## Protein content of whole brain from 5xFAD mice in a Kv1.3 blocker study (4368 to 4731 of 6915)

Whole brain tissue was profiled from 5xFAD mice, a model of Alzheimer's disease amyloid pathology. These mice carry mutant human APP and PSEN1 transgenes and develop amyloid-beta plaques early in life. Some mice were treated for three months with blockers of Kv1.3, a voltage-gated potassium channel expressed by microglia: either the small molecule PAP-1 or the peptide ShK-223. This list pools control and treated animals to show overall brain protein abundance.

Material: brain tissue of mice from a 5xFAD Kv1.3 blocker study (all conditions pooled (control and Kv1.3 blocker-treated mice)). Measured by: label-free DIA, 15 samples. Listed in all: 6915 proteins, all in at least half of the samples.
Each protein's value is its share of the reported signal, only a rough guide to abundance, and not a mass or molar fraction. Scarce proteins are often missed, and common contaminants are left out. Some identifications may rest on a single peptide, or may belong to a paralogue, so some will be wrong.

4368. Mta1	9.3 ppm
4369. Plppr3	9.3 ppm
4370. Elapor1	9.3 ppm
4371. Ufsp2	9.3 ppm
4372. Lpin2	9.3 ppm
4373. Golt1b	9.3 ppm
4374. Nt5c1a	9.3 ppm
4375. Glipr2	9.3 ppm
4376. Tcaf1	9.3 ppm
4377. Pcyt1a	9.3 ppm
4378. Ddx56	9.3 ppm
4379. Nhsl2	9.3 ppm
4380. Aktip	9.2 ppm
4381. Ids	9.2 ppm
4382. Dock1	9.2 ppm
4383. Mapkap1	9.2 ppm
4384. Setdb1	9.2 ppm, found in 13 of 15
4385. Ripor1	9.2 ppm
4386. Parp1	9.2 ppm
4387. Rprd1a	9.2 ppm
4388. Tgfbrap1	9.2 ppm
4389. Rnf141	9.2 ppm
4390. Cdc23	9.2 ppm
4391. Tubgcp2	9.2 ppm
4392. Dhcr24	9.2 ppm, found in 14 of 15
4393. Fam219a	9.2 ppm
4394. Ksr1	9.1 ppm
4395. Tkfc	9.1 ppm
4396. Igsf9b	9.1 ppm
4397. Pdia5	9.1 ppm, found in 13 of 15
4398. Cdc37l1	9.1 ppm
4399. Dpy19l1	9.1 ppm
4400. Gabra4	9.1 ppm
4401. Camlg	9.1 ppm
4402. Gpkow	9 ppm
4403. Borcs7	9 ppm, found in 11 of 15
4404. Retreg2	9 ppm
4405. Bbs2	9 ppm
4406. Fads6	9 ppm
4407. Ubap1	9 ppm, found in 14 of 15
4408. Sstr2	9 ppm, found in 12 of 15
4409. Cbl	9 ppm
4410. Custos	9 ppm
4411. Sra1	9 ppm
4412. Ca14	9 ppm
4413. Arl5a	9 ppm
4414. Borcs6	9 ppm
4415. Ppil3	9 ppm
4416. Mlip	9 ppm
4417. Ubxn2b	9 ppm
4418. Nup54	9 ppm
4419. Des	8.9 ppm
4420. Tub	8.9 ppm
4421. Snn	8.9 ppm
4422. Mrpl19	8.9 ppm
4423. Islr2	8.9 ppm
4424. Nubpl	8.9 ppm
4425. Il1rapl1	8.9 ppm
4426. Ddx21	8.9 ppm
4427. Cd59a	8.9 ppm
4428. Reln	8.9 ppm
4429. Mrpl46	8.9 ppm
4430. Aff4	8.9 ppm
4431. Als2	8.9 ppm
4432. Cpne9	8.9 ppm
4433. Efnb2	8.9 ppm
4434. Pmvk	8.8 ppm, found in 14 of 15
4435. Ifitm3	8.8 ppm
4436. Galc	8.8 ppm
4437. Scamp2	8.8 ppm, found in 14 of 15
4438. Zmym4	8.8 ppm, found in 14 of 15
4439. Krtcap2	8.8 ppm
4440. Cstf2t	8.8 ppm
4441. Alg5	8.8 ppm
4442. Wdr3	8.8 ppm, found in 14 of 15
4443. Psen1	8.8 ppm
4444. Rnaseh2b	8.8 ppm, found in 14 of 15
4445. Hdhd5	8.8 ppm
4446. Sphkap	8.8 ppm
4447. Crot	8.7 ppm
4448. Bud31	8.7 ppm
4449. Sorcs1	8.7 ppm
4450. Slc16a7	8.7 ppm, found in 13 of 15
4451. Otud7a	8.7 ppm
4452. Dnajc10	8.7 ppm
4453. Rabgap1l	8.7 ppm
4454. Podxl	8.7 ppm
4455. Heph	8.7 ppm
4456. Afg1l	8.7 ppm
4457. Dcun1d3	8.7 ppm
4458. Drp2	8.7 ppm
4459. Zc3h6	8.7 ppm
4460. Pdpn	8.7 ppm
4461. Pip5k1a	8.7 ppm
4462. Adgra1	8.7 ppm
4463. Heatr5b	8.6 ppm
4464. Tbr1	8.6 ppm
4465. Tango2	8.6 ppm
4466. Prmt3	8.6 ppm
4467. Mapk11	8.6 ppm
4468. Celsr2	8.6 ppm
4469. Folh1	8.6 ppm
4470. Anxa1	8.6 ppm
4471. Efemp1	8.6 ppm
4472. Chtop	8.6 ppm
4473. Sod3	8.6 ppm
4474. Ces1c	8.6 ppm
4475. Mrps21	8.5 ppm
4476. Cpq	8.5 ppm
4477. Supt4h1a/Supt4h1b	8.5 ppm
4478. Papss2	8.5 ppm
4479. Sf3b4	8.5 ppm
4480. Vstm2a	8.5 ppm, found in 12 of 15
4481. Abcf3	8.5 ppm
4482. Chic1	8.5 ppm, found in 14 of 15
4483. Ttl	8.5 ppm
4484. Lsp1	8.5 ppm
4485. Plxdc2	8.5 ppm
4486. Ubp1	8.4 ppm
4487. Nelfb	8.4 ppm
4488. Mrps33	8.4 ppm
4489. Cntnap5a	8.4 ppm
4490. Spata2	8.4 ppm
4491. Wbp11	8.4 ppm
4492. Rnf170	8.4 ppm
4493. Mtus2	8.4 ppm
4494. Map9	8.4 ppm
4495. Ankrd13a	8.4 ppm
4496. Stx18	8.4 ppm
4497. Ptprk	8.4 ppm
4498. Fto	8.3 ppm
4499. Polr2a	8.3 ppm
4500. Pcmtd1	8.3 ppm
4501. Sugp2	8.3 ppm
4502. Rit2	8.3 ppm
4503. Bscl2	8.3 ppm, found in 14 of 15
4504. Csdc2	8.3 ppm
4505. Tstd3	8.3 ppm
4506. Gtpbp4	8.3 ppm
4507. Stx5	8.3 ppm
4508. Mrps18b	8.3 ppm
4509. Scrib	8.3 ppm
4510. Ubl7	8.3 ppm
4511. Cldn12	8.3 ppm, found in 13 of 15
4512. Rbfox1	8.3 ppm
4513. Nsg1	8.3 ppm
4514. Ly6c1	8.3 ppm
4515. Zfpl1	8.3 ppm, found in 14 of 15
4516. Snap23	8.3 ppm
4517. Fnta	8.3 ppm
4518. Tmub1	8.2 ppm
4519. Poldip3	8.2 ppm
4520. Fmod	8.2 ppm, found in 12 of 15
4521. Thumpd3	8.2 ppm
4522. Unc5a	8.2 ppm
4523. Paxbp1	8.2 ppm
4524. Ccdc9	8.2 ppm
4525. Gpc5	8.2 ppm
4526. Commd9	8.2 ppm
4527. Fam151b	8.2 ppm
4528. Dzip3	8.2 ppm
4529. Phospho2	8.2 ppm
4530. Ppp4r4	8.2 ppm
4531. Epg5	8.2 ppm
4532. Ugt1a7	8.2 ppm, found in 11 of 15
4533. Gatad2b	8.2 ppm
4534. Ttc38	8.1 ppm
4535. Chchd7	8.1 ppm
4536. Myrip	8.1 ppm
4537. Ilkap	8.1 ppm
4538. Sos1	8.1 ppm
4539. Trir	8.1 ppm
4540. Cnot9	8.1 ppm
4541. Slc38a1	8.1 ppm
4542. Map4k4	8.1 ppm
4543. Tmem68	8.1 ppm, found in 13 of 15
4544. Endou	8.1 ppm, found in 9 of 15
4545. Rufy1	8.1 ppm
4546. Shoc2	8.1 ppm
4547. Dner	8.1 ppm
4548. Slc25a36	8.1 ppm
4549. Plekhg5	8.1 ppm
4550. Marchf2	8.1 ppm
4551. Naa20	8.1 ppm
4552. Fyttd1	8.1 ppm
4553. Tspyl4	8.1 ppm
4554. Nsg2	8.1 ppm
4555. Tmem19	8 ppm
4556. Mindy1	8 ppm
4557. Tpcn1	8 ppm
4558. Smarcd1	8 ppm
4559. Mrpl39	8 ppm
4560. Fam168a	8 ppm
4561. Lama2	8 ppm
4562. Rpa2	8 ppm
4563. Cd14	8 ppm
4564. Rps6kc1	8 ppm
4565. Fdft1	8 ppm
4566. Mrpl9	7.9 ppm
4567. Ubl3	7.9 ppm
4568. Plekhb1	7.9 ppm
4569. Ptrhd1	7.9 ppm
4570. Arvcf	7.9 ppm
4571. Csmd3	7.9 ppm
4572. Mrpl44	7.9 ppm
4573. Ssh2	7.9 ppm
4574. Cox15	7.9 ppm, found in 14 of 15
4575. Exoc6	7.9 ppm
4576. Abi3	7.9 ppm
4577. Trip12	7.9 ppm
4578. Smpdl3b	7.9 ppm
4579. Nol3	7.9 ppm
4580. Vwf	7.9 ppm
4581. Hm13	7.8 ppm
4582. Samd4b	7.8 ppm
4583. Ntng1	7.8 ppm
4584. Rps6ka5	7.8 ppm
4585. Larp7	7.8 ppm
4586. Commd6	7.8 ppm
4587. Cldn10	7.8 ppm
4588. Airim	7.8 ppm
4589. Tmem141	7.8 ppm, found in 9 of 15
4590. Plekha6	7.8 ppm
4591. Dym	7.8 ppm
4592. Dtx3	7.8 ppm
4593. Podxl2	7.8 ppm
4594. Rnf123	7.7 ppm
4595. Fbxo21	7.7 ppm
4596. Cdc42se2	7.7 ppm
4597. Igsf11	7.7 ppm
4598. Exosc3	7.7 ppm
4599. Luc7l3	7.7 ppm
4600. D17h6s53e	7.7 ppm
4601. Mrpl58	7.7 ppm
4602. Snx11	7.7 ppm, found in 14 of 15
4603. Mfap1a/Mfap1b	7.7 ppm
4604. Dcaf5	7.7 ppm
4605. Ctr9	7.7 ppm
4606. Gdpd5	7.7 ppm
4607. Vav1	7.7 ppm
4608. Tpgs1	7.7 ppm
4609. Tbk1	7.7 ppm
4610. Flrt2	7.7 ppm
4611. Xdh	7.7 ppm
4612. Pacsin3	7.7 ppm
4613. Cdh4	7.7 ppm
4614. Spcs3	7.7 ppm
4615. Abcb11	7.6 ppm
4616. Arfrp1	7.6 ppm
4617. Cblb	7.6 ppm
4618. Mrpl42	7.6 ppm
4619. Akap8l	7.6 ppm
4620. Npepl1	7.6 ppm
4621. Col6a1	7.6 ppm
4622. Kcnk13	7.6 ppm, found in 14 of 15
4623. Vldlr	7.6 ppm
4624. Efr3a	7.6 ppm
4625. Adarb1	7.6 ppm
4626. Grcc10	7.6 ppm
4627. Med4	7.6 ppm, found in 13 of 15
4628. Insr	7.6 ppm
4629. Stom	7.6 ppm
4630. Klhl22	7.6 ppm
4631. Acsl5	7.6 ppm
4632. Lzts1	7.5 ppm
4633. Mrpl11	7.5 ppm
4634. Surf1	7.5 ppm
4635. Abcb9	7.5 ppm
4636. Cpeb2	7.5 ppm
4637. Nup35	7.5 ppm
4638. Ptdss1	7.5 ppm
4639. Xrcc5	7.5 ppm
4640. Cherp	7.5 ppm
4641. Fbxl22	7.5 ppm
4642. Mt2	7.5 ppm
4643. Dennd11	7.5 ppm
4644. Rmnd5a	7.5 ppm
4645. Mrpl2	7.5 ppm
4646. Brd9	7.5 ppm, found in 14 of 15
4647. Tns3	7.5 ppm
4648. Mrpl17	7.5 ppm
4649. Elmo3	7.5 ppm
4650. Hspbp1	7.5 ppm
4651. Ubtf	7.5 ppm
4652. Commd4	7.5 ppm
4653. Tor1aip1	7.5 ppm
4654. Rufy2	7.5 ppm
4655. Rrp9	7.5 ppm
4656. Rabepk	7.5 ppm
4657. Cdk5r2	7.4 ppm
4658. Crlf3	7.4 ppm
4659. Necap2	7.4 ppm
4660. Znf428	7.4 ppm
4661. Kdm3b	7.4 ppm
4662. Ptpre	7.4 ppm
4663. Nfkbia	7.4 ppm
4664. Frmd5	7.4 ppm
4665. Iah1	7.4 ppm
4666. Syt4	7.4 ppm, found in 13 of 15
4667. Ttc3	7.4 ppm
4668. Capn7	7.4 ppm
4669. Scn1a	7.4 ppm
4670. Ccdc141	7.4 ppm
4671. Jam2	7.4 ppm
4672. Hap1	7.4 ppm
4673. Ablim3	7.4 ppm
4674. Pcbd2	7.3 ppm
4675. R3hdm2	7.3 ppm
4676. Lrfn3	7.3 ppm
4677. Slc25a24	7.3 ppm
4678. Tmcc3	7.3 ppm, found in 14 of 15
4679. Csnk1g3	7.3 ppm, found in 14 of 15
4680. Nup50	7.3 ppm
4681. Uri1	7.3 ppm, found in 14 of 15
4682. Ptp4a1	7.3 ppm
4683. Tmem87a	7.3 ppm
4684. Mrpl18	7.3 ppm
4685. Itfg2	7.3 ppm
4686. Cfh	7.3 ppm
4687. Slit1	7.2 ppm
4688. Znf512	7.2 ppm
4689. Tonsl	7.2 ppm
4690. Dhx36	7.2 ppm
4691. Zdhhc5	7.2 ppm
4692. Srp19	7.2 ppm
4693. Plekha2	7.2 ppm
4694. Stambpl1	7.2 ppm, found in 9 of 15
4695. Dnlz	7.2 ppm
4696. Aldh1l2	7.2 ppm
4697. Crhbp	7.2 ppm
4698. Fchsd2	7.2 ppm, found in 14 of 15
4699. Slc33a1	7.2 ppm
4700. Ptpn1	7.2 ppm
4701. Prpf4	7.2 ppm
4702. Plaat3	7.1 ppm
4703. Usp19	7.1 ppm
4704. Frs2	7.1 ppm
4705. Slc15a2	7.1 ppm
4706. Gstm2	7.1 ppm
4707. Zpr1	7.1 ppm
4708. Hddc2	7.1 ppm
4709. Olfm3	7.1 ppm
4710. Ipo8	7.1 ppm
4711. Mrps24	7.1 ppm
4712. Nelfa	7.1 ppm, found in 13 of 15
4713. Cog6	7.1 ppm
4714. Degs1	7.1 ppm
4715. Ahi1	7.1 ppm
4716. Mrpl38	7.1 ppm
4717. Rnf13	7.1 ppm
4718. Trmt5	7.1 ppm
4719. Pik3r1	7.1 ppm
4720. Cxadr	7 ppm
4721. Corin	7 ppm, found in 14 of 15
4722. Pcdh19	7 ppm
4723. Rasgrp1	7 ppm
4724. Rnf181	7 ppm
4725. P4ha1	7 ppm, found in 14 of 15
4726. Yes1	7 ppm
4727. Ptgfrn	7 ppm
4728. Ncbp1	7 ppm
4729. Tlcd4	7 ppm
4730. Camkmt	7 ppm, found in 14 of 15
4731. Nfx1	7 ppm